**Ubiquinol-cytochrome c reductase iron-sulfur subunit (petA) in Cupriavidus metallidurans [Q1LIC4]**

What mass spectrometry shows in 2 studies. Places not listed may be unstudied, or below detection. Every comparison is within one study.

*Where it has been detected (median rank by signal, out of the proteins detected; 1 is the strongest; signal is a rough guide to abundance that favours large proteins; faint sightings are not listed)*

- cultured cells: #760 of 1900 (2 studies, 360 to 1200)

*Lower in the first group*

- copper (5 days) vs untreated, in Cupriavidus metallidurans CH34 cells in mineral water: 3.2× (n=3)
- copper ions (3 days) vs untreated, in Cupriavidus metallidurans CH34 cells in mineral water: 2.1× (n=3)